SFRP1 (Secreted frizzled-related protein 1) in Homo sapiens [Q8N474]

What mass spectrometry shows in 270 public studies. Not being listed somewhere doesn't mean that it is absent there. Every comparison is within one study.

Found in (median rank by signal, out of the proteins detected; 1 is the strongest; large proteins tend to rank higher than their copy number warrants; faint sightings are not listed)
tear fluid  no. 110 of 2100 (8 studies, middle half 90 to 150)
kidney perfusate  no. 61 of 310 (1 study)
tear fluid and conjunctival cells  no. 140 of 1100 (1 study)
HFFF2 cells  no. 360 of 6700 (1 study)
frontal lobe  no. 240 of 3000 (1 study)
lens capsule  no. 140 of 680 (2 studies, 120 to 160)
ocular surface  no. 280 of 1600 (1 study)
follicular fluid  no. 270 of 980 (1 study)
synovial membrane  no. 830 of 7000 (1 study)
3D bone model  no. 600 of 3300 (1 study)
stem cell-derived cardiomyocyte aggregates  no. 670 of 4000 (1 study)
thoracic aorta  no. 920 of 6800 (1 study)
anterior lens capsule  no. 820 of 5500 (1 study)
cartilage  no. 290 of 620 (1 study)
sputum  no. 540 of 1900 (2 studies, 440 to 640)
lentoid bodies  no. 1200 of 8700 (1 study)
articular cartilage  no. 820 of 3800 (2 studies, 250 to 1400)
hESC-derived organoids  no. 1200 of 7200 (1 study)
telencephalic organoids  no. 1100 of 5900 (1 study)
iPSC-derived cardiomyocyte differentiation culture  no. 950 of 4400 (1 study)
saliva (microbial community with Homo sapiens)  no. 480 of 1100 (1 study)
midbrain organoids  no. 1200 of 6300 (1 study)
hTERT RPE-1 cells  no. 1300 of 7100 (3 studies, 1100 to 2900)
cerebrospinal fluid  no. 560 of 1200 (2 studies, 450 to 680)
cardiac fibroblasts  no. 840 of 2400 (1 study)
aqueous humor  no. 480 of 780 (5 studies, 290 to 600)
infrarenal aorta  no. 840 of 2300 (1 study)
breast  no. 1300 of 5900 (3 studies, 410 to 3500)
differentiated SH-SY5Y cells  no. 640 of 1300 (1 study)
uterosacral ligament  no. 520 of 870 (1 study)
H9 embryonic stem cells  no. 1200 of 4600 (1 study)
left atrium  no. 1300 of 5300 (1 study)
WI-38 cells  no. 930 of 2500 (1 study)
amniotic fluid  no. 770 of 1700 (2 studies, 640 to 900)
brainstem organoids  no. 1000 of 3000 (1 study)
inner annulus fibrosus  no. 590 of 970 (1 study)
IMR-90 cells  no. 1700 of 7500 (1 study)
saliva  no. 550 of 810 (4 studies, 320 to 780)
neural stem cell spheroids  no. 1000 of 2600 (1 study)
meninges  no. 1100 of 3100 (1 study)
aortic valve  no. 1200 of 3800 (1 study)
skin tumor  no. 1700 of 6500 (1 study)
seminal vesicle  no. 880 of 1800 (1 study)
HFFF-TERT fibroblasts  no. 1700 of 6900 (2 studies, 920 to 2500)
ovary  no. 1000 of 2300 (1 study)
skin  no. 1300 of 3400 (7 studies, 820 to 2700)
HFFF2 cells (Homo sapiens with Human betaherpesvirus 5)  no. 1800 of 6800 (1 study)
induced pluripotent stem cells  no. 2000 of 7800 (15 studies, middle half 1500 to 2900)
mitral valve  no. 980 of 1900 (2 studies, 440 to 1500)
MRC-5 cells (Homo sapiens with Simian adenovirus Y25 with Severe acute respiratory syndrome coronavirus 2)  no. 1800 of 5900 (1 study)
coronary artery smooth muscle cells  no. 1500 of 4000 (1 study)
stem cell-derived cerebral organoids  no. 1800 of 5600 (1 study)
dental pulp stem cells  no. 1600 of 4400 (1 study)
HFFF-TERT fibroblasts (Homo sapiens with human cytomegalovirus)  no. 1900 of 5800 (1 study)
RPE1 cells  no. 1500 of 3800 (4 studies, 290 to 2800)
HFFF-TERT fibroblasts (Homo sapiens with Vaccinia virus)  no. 2100 of 6900 (2 studies, 1200 to 3000)
outer annulus fibrosus  no. 970 of 1500 (1 study)
iPSC-derived cardioids  no. 1700 of 4600 (1 study)
MRC-5 cells  no. 1700 of 4700 (2 studies, 1600 to 1900)
iPSC-derived cardiomyocytes  no. 2000 of 6400 (4 studies, 1700 to 3500)
MCF10A cells  no. 1800 of 5200 (4 studies, 770 to 5300)
medulloblastoma  no. 2200 of 7200 (1 study)
prostate  no. 1300 of 2500 (1 study)
occipital artery  no. 1700 of 4200 (1 study)
teratoma  no. 1500 of 3400 (1 study)
urine  no. 1200 of 2100 (2 studies)
muscle-tendon tissue  no. 1400 of 3000 (1 study)
cardiac organoids  no. 1900 of 5200 (2 studies, 1800 to 2000)
amnion  no. 1200 of 2100 (1 study)
SNU-423 cells  no. 2200 of 6600 (1 study)
mural thrombus  no. 1100 of 1700 (1 study)
surgical drain fluid  no. 1100 of 1700 (1 study)
ventricular zone  no. 1400 of 2600 (1 study)
iPS cells  no. 1700 of 3800 (4 studies, 1300 to 3400)
temporal artery  no. 1800 of 4200 (1 study)
dental plaque (microbial community with Homo sapiens)  no. 1400 of 2500 (1 study)
subcutaneous adipose tissue  no. 2100 of 4800 (2 studies, 1500 to 2600)
right atrial appendage  no. 1900 of 3900 (1 study)
skin fibroblasts  no. 1800 of 3700 (2 studies, 1200 to 2400)
iPSC-derived neurons  no. 2500 of 6600 (3 studies, 2000 to 3100)
sperm  no. 2200 of 5000 (3 studies, 1800 to 2300)
iPSC-derived myoblasts  no. 2400 of 5700 (1 study)
cerebral organoids  no. 2400 of 5700 (8 studies, middle half 1800 to 3400)
kidney  no. 2300 of 5400 (2 studies, 1600 to 3100)
left atrial appendage  no. 1500 of 2200 (1 study)
fibroblasts (Homo sapiens with human cytomegalovirus)  no. 2700 of 6600 (1 study)
cortical organoids  no. 2300 of 4700 (2 studies, 1900 to 2600)
interventricular septum  no. 2500 of 5400 (1 study)
foreskin fibroblasts  no. 2300 of 4800 (1 study)
femoral artery  no. 2100 of 3600 (1 study)
right atrium  no. 2500 of 5200 (2 studies, 1500 to 3500)
left ventricle myocardium  no. 1900 of 2800 (1 study)
embryonic stem cells  no. 3200 of 8000 (4 studies, 1700 to 5000)
blastocyst  no. 2700 of 5800 (1 study)
HMC3 cells  no. 3200 of 8200 (1 study)
left ventricle  no. 2600 of 5300 (4 studies, 2400 to 3000)
fibroblasts (Homo sapiens with Murine respirovirus)  no. 3200 of 7300 (1 study)
A375 cells  no. 2600 of 4700 (4 studies, 670 to 2900)
craniopharyngioma  no. 2300 of 3600 (1 study)
kidney tubulointerstitium  no. 3200 of 6800 (1 study)
iPSC-derived midbrain dopaminergic neurons  no. 3200 of 6800 (2 studies, 1800 to 4700)
2-cell embryo  no. 3200 of 6100 (1 study)
heart left ventricle  no. 3400 of 6800 (2 studies, 3200 to 3700)
dermal fibroblasts  no. 3200 of 5900 (3 studies, 1100 to 5700)
synovial fibroblasts  no. 3300 of 6000 (1 study)
LX-2 cells  no. 3600 of 7300 (2 studies, 2200 to 5100)
exocrine pancreas parenchyma  no. 3300 of 5900 (1 study)
iPSC-derived retinal pigment epithelium  no. 3800 of 7600 (1 study)
HFFF-TERT fibroblasts (Homo sapiens with Human betaherpesvirus 5)  no. 3600 of 7000 (2 studies, 3600 to 3700)
NCI-H1568 cells  no. 3700 of 7200 (1 study)
neural stem cells  no. 4000 of 8400 (2 studies, 3200 to 4900)
fibroblasts  no. 3700 of 7000 (2 studies, 3200 to 4100)
embryoid bodies  no. 4400 of 9500 (1 study)
BT-549 cells  no. 3900 of 7500 (1 study)
iPSC-derived cardiac cells  no. 3800 of 6800 (1 study)
cultured adipocytes  no. 3600 of 6000 (1 study)
iPSC-derived midbrain progenitor cells  no. 3800 of 6700 (1 study)
HCT116 cells  no. 4400 of 9000 (1 study)
A549 cells  no. 3700 of 6200 (3 studies, 3400 to 4300)
melanoma  no. 4000 of 7300 (1 study)
iPSC-derived astrocytes  no. 3900 of 6800 (2 studies, 3800 to 4000)
granulosa cells  no. 3600 of 5700 (1 study)
induced neurons  no. 3700 of 5900 (3 studies, 730 to 4300)
retinal pigment epithelium  no. 4100 of 7100 (1 study)
neural progenitor cells  no. 3800 of 5700 (1 study)
kidney cortex  no. 4000 of 6200 (1 study)
ovarian tumor  no. 4300 of 6400 (1 study)
Hep3B2.1-7 cells  no. 4300 of 6600 (1 study)
HUVEC  no. 5000 of 8500 (1 study)
BJ-5ta cells  no. 4400 of 6400 (1 study)
liver endothelial cells  no. 5000 of 8400 (1 study)
SK-MEL-28 cells  no. 5800 of 11000 (1 study)
MEL202 R625G-DEG cells  no. 5000 of 7900 (1 study)
DAOY cells  no. 4800 of 7000 (1 study)
SK-MEL-147 cells  no. 5300 of 8000 (1 study)
HEK293 cells  no. 6500 of 11000 (1 study)
MDA-MB-468 cells  no. 6500 of 11000 (1 study)
NCI-H660 cells  no. 6100 of 9500 (1 study)
lung endothelial cells  no. 5800 of 8500 (1 study)
colorectal tumor  no. 6500 of 10000 (1 study)

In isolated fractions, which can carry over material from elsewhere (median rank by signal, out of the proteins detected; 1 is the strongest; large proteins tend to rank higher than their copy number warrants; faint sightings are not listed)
hTERT-RPE1 cells, culture medium  no. 18 of 540 (1 study)
iPSC-derived cardiac fibroblast matrix, decellularized extracellular matrix  no. 81 of 5700 (1 study)
Kelly cells, culture medium  no. 34 of 690 (1 study)
NB-19 cells, culture medium  no. 47 of 750 (1 study)
iPSC-derived cardiomyocytes, culture medium  no. 72 of 1500 (1 study)
Man-13 embryonic stem cells, culture medium  no. 110 of 2300 (1 study)
WI-26 fibroblasts, culture medium  no. 100 of 2000 (1 study)
RPE-1 cells, culture medium  no. 40 of 270 (2 studies, 32 to 47)
iPSC-derived astrocytes, extracellular vesicles  no. 170 of 3600 (1 study)
LAPC-4 cells, extracellular vesicles  no. 260 of 5600 (1 study)
aorta, heparin cation exchange peak  no. 170 of 1900 (1 study)
HFFF-TERT fibroblasts, cell surface  no. 170 of 1900 (2 studies, 96 to 250)
dental pulp stem cells, culture medium  no. 200 of 2300 (1 study)
HF-TERT fibroblasts, cell surface (Homo sapiens with human cytomegalovirus)  no. 180 of 1700 (1 study)
pancreatic stellate cells, culture medium  no. 200 of 2100 (1 study)
MDA-MB-468 cells, culture medium  no. 220 of 2400 (1 study)
keratinocytes, culture medium  no. 160 of 1200 (1 study)
kidney machine perfusate, depleted of abundant proteins  no. 140 of 600 (1 study)
aorta, anion exchange late peak  no. 210 of 1200 (1 study)
cerebral organoids, extracellular vesicles  no. 220 of 1300 (1 study)
MRC-5 cells, extracellular vesicles  no. 190 of 830 (1 study)
aorta, whole extract  no. 240 of 1200 (1 study)
iPSC-derived astrocytes, extracellular vesicles (Homo sapiens with JC polyomavirus)  no. 450 of 3600 (1 study)
RPE-1 cells, cell-derived extracellular matrix  no. 270 of 1200 (1 study)
amniotic epithelial cells, culture medium  no. 240 of 890 (1 study)
mesenchymal stromal cells, extracellular vesicles  no. 440 of 2200 (1 study)
bone marrow mesenchymal stromal cells, culture medium  no. 440 of 1900 (1 study)
aorta, anion exchange early peak  no. 340 of 1200 (1 study)
MDA-MB-231 cells, extracellular vesicles  no. 530 of 2100 (1 study)
induced pluripotent stem cells, culture medium  no. 470 of 1600 (1 study)
ASC52telo cells, extracellular vesicles  no. 810 of 3700 (1 study)
neuroblastoma xenograft, plasma membrane  no. 920 of 4000 (1 study)
fibroblasts, organelles (Homo sapiens with Murine respirovirus)  no. 1300 of 6700 (1 study)
HEK293T cells, extracellular vesicles  no. 940 of 3400 (2 studies, 670 to 1200)
IMR-90 cells, insoluble fraction  no. 1600 of 7300 (1 study)
fibroblasts, organelles  no. 1500 of 6700 (1 study)
engineered vascular tissue, soluble extract  no. 2300 of 8100 (1 study)
engineered vascular tissue, ECM-enriched extract (guanidine)  no. 2300 of 7800 (1 study)

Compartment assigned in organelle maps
endoplasmic reticulum (UniProt gives secreted)  MRC-5 cells, fibroblasts
Golgi apparatus (UniProt gives secreted)  fibroblasts

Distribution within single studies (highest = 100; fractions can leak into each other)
pleura cancer cell lines 100, central nervous system cancer cell lines 92, skin cancer cell lines 49, autonomic ganglia cancer cell lines 49, down to liver cancer cell lines 18
HCC1569 cells 100, HCC1937 cells 29, BT-549 cells 26, SK-BR-3 cells 16, down to LCC2 cells 14
HCC2157 cells 100, HCC1599 cells 98, HCC1937 cells 76, BT-549 cells 46, down to MDA-MB-453 cells 35
left atrium 100, right atrium 18, left ventricle 3
embryonic stem cells 100, embryoid bodies 68, foreskin fibroblasts 39
induced pluripotent stem cells 100
SK-N-AS cells 100, HEK293T cells 15, CAL-33 cells 4
RPE1 cells 100, U2OS cells 8, HEK293T cells 2, HCT116 cells 2
cancer-associated fibroblasts culture medium 100, lung cancer cell lines culture medium 28, pancreatic cancer cell lines culture medium 26, colorectal cancer cell lines culture medium 26

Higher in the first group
human A375 melanoma cells | gemcitabine plus JNK-IN-8 vs gemcitabine alone | 1.9× (n=3)
extracellular vesicles isolated from human amniotic fluid | term vs second trimester gestation | 13× (n=6)
human ASC/TERT1 adipose-derived mesenchymal stem cells carrying an empty vector | osteogenic induction for 14 days vs growth medium (day 0), mock control cells | quantified only in mock day 14 (n=3)
human Daoy medulloblastoma cells | LIN28B siRNA vs non-targeting control siRNA | 2× (n=3)
human EW-3 Ewing sarcoma cells with doxycycline-inducible EWSR1-ERG shRNA | doxycycline-induced EWSR1-ERG knockdown vs untreated | 2× (n=3)
formalin-fixed paraffin-embedded endomyocardial biopsies from human heart | ATTR amyloidosis vs AL amyloidosis | 3.4× (n=28)
human embryonic stem cell-derived skeletal muscle myotubes (GENEA016 line) differentiated in culture | testosterone, follistatin and myokine cocktail combined vs untreated | 1.6× (n=3)
human HMC3 microglial cells | Torin2 (24 h) vs DMSO | 1.6× (n=3)
human hTERT RPE-1 retinal pigment epithelial cells | ionizing radiation-induced senescence vs proliferating cells | 1.5× (n=4)
NP-40-insoluble fraction of human IMR90 lung fibroblasts | replicative senescent vs proliferative | 6.7× (n=4)
NP-40-insoluble fraction of human IMR90 lung fibroblasts | replicative senescent vs proliferative, both ATP-supplemented | 7× (n=4)
NP-40-soluble fraction of human IMR90 lung fibroblasts | replicative senescent vs proliferative | 5.4× (n=4)
NP-40-soluble fraction of human IMR90 lung fibroblasts | replicative senescent vs proliferative, both ATP-supplemented | 5.1× (n=4)
total lysate of human IMR90 lung fibroblasts | replicative senescent vs proliferative | 4.7× (n=4)
human IMR90 lung fibroblasts | replicative senescent vs proliferative cells | 4.6× (n=4)
human IMR90 lung fibroblasts | replicative senescence vs proliferative cells | 5× (n=4)
human IMR90 lung fibroblasts | replicative senescence vs proliferative | 4× (n=4)
human IMR90 lung fibroblasts | replicative senescence vs proliferative, both treated with 8 uM Bortezomib for 4 h | 3.8× (n=4)
day-12 induced neurons derived from human H9 embryonic stem cells | ATG12 knockout vs wild type | 1.3× (n=3)
human induced pluripotent stem cells 201B7 vs human dermal fibroblasts HDF1388 in culture | iPSC 201B7 vs parental dermal fibroblasts | 6.4× (n=3)
human iPSC-derived cardiomyocytes | day 60 vs day 5 of maturation, wild type | 18× (n=3)
human iPSC-derived cardiomyocytes | day 60 vs day 5 of maturation, cTnC D65A mutant | 69× (n=3)
human induced pluripotent stem cells differentiated into keratinocytes in culture | passage 0 vs day 17 of differentiation | 1.7× (n=5)
human Ff-I01 iPSCs differentiated into hepatocyte-like cells in 2D culture | day 7 of differentiation vs day 0 iPSCs | 2× (n=3)
human Ff-I01 iPSCs differentiated into hepatocyte-like cells in 2D culture | day 9 of differentiation vs day 0 iPSCs | 1.6× (n=3)
human JMSU1 bladder cancer cells | erdafitinib-resistant vs parental | 2.7× (n=3)
kidney organoids differentiated from human induced pluripotent stem cells | day 34 vs day 22 of differentiation | 27× (n=3)
early-stage non-small cell lung cancer tumours | large cell neuroendocrine carcinoma vs adenocarcinoma | 1.7× (n=10)
human LX2 hepatic stellate cells | A-83-01 vs no inhibitor, both with TGFb | 3× (n=3)
3D neural stem cell spheroids derived from human SBAD2 iPSCs by neural induction vs human SBAD2 induced pluripotent stem cells | day 21 neural stem cells vs day 0 iPSCs | quantified only in D21 control (n=5)
human RPE1 cells arrested in G1 with palbociclib | enlarged cells vs contact-inhibited cells, both in palbociclib for 6 days | 1.6× (n=3)
human SH-SY5Y neuroblastoma cells | differentiated vs undifferentiated, wild type | quantified only in Diff WT (n=3)
human naive pluripotent stem cells differentiated in 2D culture toward trophectoderm | 2% DMSO vs N2B27 medium without DMSO | 1.8×

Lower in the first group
concentrated conditioned medium of human bone marrow-derived multipotent stromal cells cultured in serum-free medium | CHIR99021 vs untreated | 1.7× (n=4)
concentrated conditioned medium of human bone marrow-derived multipotent stromal cells cultured in serum-free medium | CHIR99021 plus IFN-gamma vs IFN-gamma alone | 2× (n=4)
surgically resected breast tissue from patients with triple-negative breast cancer | triple-negative breast tumor vs matched adjacent non-tumor tissue | 5.9× (n=9)
human cerebral organoids derived from stem cells | day 25 vs day 0 of differentiation | 1.5× (n=4)
human cerebral organoids derived from stem cells | day 43 vs day 0 of differentiation | 1.4× (n=4)
human cerebral organoids derived from stem cells | day 70 vs day 0 of differentiation | 1.7× (n=4)
human cerebral organoids derived from stem cells | day 120 vs day 0 of differentiation | 1.7× (n=4)
embryoid bodies differentiated from human H9 embryonic stem cells vs human H9 embryonic stem cells | embryoid body differentiation vs undifferentiated stem cells | 1.5× (n=3)
embryoid bodies differentiated from human HS980 embryonic stem cells vs human HS980 embryonic stem cells | embryoid body differentiation vs undifferentiated stem cells | 1.6× (n=3)
microdissected parenchymal regions of pancreas from pancreatic ductal adenocarcinoma patients | neoplastic parenchyma vs histologically healthy acinar parenchyma | 12× (n=9)
laser-microdissected epithelial cells from human fallopian tube lesions and high-grade serous carcinoma | invasive carcinoma vs FOXJ1-negative epithelium | 1.6× (n=6)
human HFFF-TERT fibroblasts, cell-surface glycoprotein enrichment | vaccinia virus infection (18 h) vs mock | 2.4× (n=2)
human HFFF-TERT telomerase-immortalised foreskin fibroblasts | MVA infection (4 h) vs mock-infected | 1.4× (n=2)
human HFFF-TERT telomerase-immortalised foreskin fibroblasts | MVA infection (8 h) vs mock-infected | 1.4× (n=2)
human HFFF-TERT telomerase-immortalised foreskin fibroblasts | MVA infection (12 h) vs mock-infected | 1.5× (n=2)
proliferative early-passage human IMR90 lung fibroblasts | Inflachromene (5 days) vs untreated | 1.8× (n=3)
human IMR90 lung fibroblasts | 8 uM Bortezomib (4 h) vs untreated, senescent cells | 1.6× (n=4)
human hiPSC-derived Ngn2-induced neurons vs human hiPSCs | Ngn2-induced neurons (18 days) vs hiPSCs | 15× (n=2)
day-12 induced neurons derived from human H9 embryonic stem cells | Torin vs untreated, in quintuple ER-phagy receptor knockout | 1.5× (n=3)
human iPSC-derived NGN2-induced glial-free excitatory neurons (igNeurons) differentiated from iPSCs | day 40 neurons vs undifferentiated iPSCs | 6.3× (n=3)
human iPSC-derived cells carrying doxycycline-inducible NGN2, cultured feeder-free | day 7 of neuronal induction vs undifferentiated iPSCs | 16× (n=3)
human iPSC-derived cells carrying doxycycline-inducible NGN2, cultured feeder-free | day 14 of neuronal induction vs undifferentiated iPSCs | 3.8× (n=3)
infrarenal abdominal aorta tissue from human adults | aneurysm tissue without thrombus vs control aorta | 9× (n=5)
small extracellular vesicles from the supernatant of human iPSC-derived astrocytes | TNFα and IL-1β stimulation (14 days) vs unstimulated | 4.2× (n=5)
human induced pluripotent stem cells differentiated into keratinocytes in culture | day 17 of differentiation vs day 0 | 11× (n=5)
human KOLF2.1J iPSCs differentiated into neurons in culture | day 3 of neuronal differentiation vs undifferentiated iPSCs | 4.3× (n=5)
human KOLF2.1J iPSCs differentiated into neurons in culture | day 7 of neuronal differentiation vs undifferentiated iPSCs | 4.4× (n=5)
human KOLF2.1J iPSCs differentiated into neurons in culture | day 10 of neuronal differentiation vs undifferentiated iPSCs | 6.6× (n=5)
human KOLF2.1J iPSCs differentiated into neurons in culture | day 14 of neuronal differentiation vs undifferentiated iPSCs | 9.6× (n=5); this study has 2 more such comparisons
human NGN3-inducible iPSC-derived neurons (NGN3m line) differentiated in culture | day 1 vs day 0 of doxycycline-induced NGN3 differentiation | quantified only in Day 0 (n=3)
human NGN3-inducible iPSC-derived neurons (NGN3m line) differentiated in culture | day 3 vs day 0 of doxycycline-induced NGN3 differentiation | quantified only in Day 0 (n=3)
human NGN3-inducible iPSC-derived neurons (NGN3m line) differentiated in culture | day 5 vs day 0 of doxycycline-induced NGN3 differentiation | quantified only in Day 0 (n=3)
human Ff-I01 iPSCs differentiated into hepatocyte-like cells in 2D culture | day 13 of differentiation vs day 0 iPSCs | 2.2× (n=3)
human Ff-I01 iPSCs differentiated into hepatocyte-like cells in 2D culture | day 17 of differentiation vs day 0 iPSCs | 7.1× (n=2)
human Ff-I01 iPSCs differentiated into hepatocyte-like cells in 2D culture | day 21 of differentiation vs day 0 iPSCs | 6.5× (n=3)
culture medium of human kidney PDGFRβ+ mesenchymal cells | TGF-β1 (72 h) vs untreated | 1.4× (n=3)
primary human kidney proximal tubular epithelial cells (hTECs) expanded in culture | TGF-β for 48 h (samples labelled tgfb_1ug) vs untreated | 1.3× (n=3)
primary human kidney proximal tubular epithelial cells (hTECs) expanded in culture | TGF-β for 48 h (samples labelled tgfb_2ug) vs untreated | 1.4× (n=3)
human LX2 hepatic stellate cells | TGFb vs serum-free medium alone | 2.9× (n=3)
human LX-2 hepatic stellate cell line lysates | TGF-β1 vs untreated | 3.3× (n=6)
conditioned medium of human LX-2 hepatic stellate cell line | TGF-β1 vs untreated | 6.7× (n=4)
human NCI-H660 cells | compound T (48 h) vs DMSO | 1.5× (n=3)
human PANC-1 pancreatic cancer cells | RMC-7977 (24 h) vs DMSO | 1.6× (n=3)
human PANC-1 pancreatic cancer cells | RMC-7977 (168 h) vs DMSO | 2.8× (n=3)
conditioned medium of human pancreatic stellate cells | SHP099 vs DMSO | 1.6× (n=3)
human ReNcell neural stem cells differentiated into neurons | day 3 vs day 0 of neuronal induction, 2D culture | 2× (n=2)
human ReNcell neural stem cells differentiated into neurons | day 18 vs day 0 of neuronal induction, 2D culture | 1.8× (n=2)
human induced pluripotent stem cell-derived retinal pigment epithelium monolayers | 12 h after enzymatic dissociation vs undissociated monolayer | 2.1× (n=3)
human induced pluripotent stem cell-derived retinal pigment epithelium monolayers | 48 h after enzymatic dissociation vs undissociated monolayer | 2.1× (n=3)
in vitro differentiated human SGBS adipocytes | 10 µM TBBPA vs DMSO (8 days) | 2.1× (n=4)
in vitro differentiated human SGBS adipocytes | 10 µM TBBPS vs DMSO (8 days) | 2.4× (n=4)
human SH-SY5Y neuroblastoma cells | differentiation for 10 days vs undifferentiated, wild type | 4.2× (n=3)
full-thickness skin biopsies from leg wounds of healthy older adults | 2 days after wounding vs 1 day after wounding | 1.4× (n=14)
full-thickness skin biopsies from leg wounds of healthy older adults | 7 days after wounding vs 1 day after wounding | 1.7× (n=14)
human pluripotent stem cells differentiating into cerebral organoids | 4 days vs 0 min of differentiation | 1.4× (n=4)
human pluripotent stem cells differentiating into cerebral organoids | 8 days vs 0 min of differentiation | 1.7× (n=4)
postoperative abdominal drain fluid from patients after pancreatic surgery | postoperative leakage vs no leakage, day 1 after surgery | 1.8× (n=14)
intact dorsal forebrain-enriched telencephalic organoids grown from human H9 embryonic stem cells | day 90 vs day 60 | 1.5× (n=3)

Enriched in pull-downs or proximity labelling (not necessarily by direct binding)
newly synthesized proteins enriched by click chemistry from culture medium of human A375 melanoma cells | AHA-labeled newly synthesized protein enrichment vs methionine-only negative control, both untreated | quantified only in AHA control (n=4)

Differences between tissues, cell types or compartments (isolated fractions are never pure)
Homo sapiens | primary adipocytes vs stromal vascular fraction | 1.8× lower (n=7)
Homo sapiens culture medium | CAF secretome vs colorectal cancer cell secretome | 3× higher (n=9)
Homo sapiens | foreskin fibroblasts vs H9 embryonic stem cells | 2.6× lower (n=3)
Homo sapiens | foreskin fibroblasts vs HS980 embryonic stem cells | 1.7× lower (n=3)
Homo sapiens | HUVECs vs iPSCs | quantified only in iPSC (n=3)
Homo sapiens | hiPS cells vs HEK293 cells, both carrying inducible KRAB-dCas9 | 12× higher (n=3)
human heart tissue biopsies from patients undergoing mitral valve surgery | left atrium vs left ventricle | 40× higher (n=3)
serum-free conditioned medium of human MRC5 lung fibroblasts | extracellular vesicle fraction vs soluble factor fraction | 29× lower (n=5)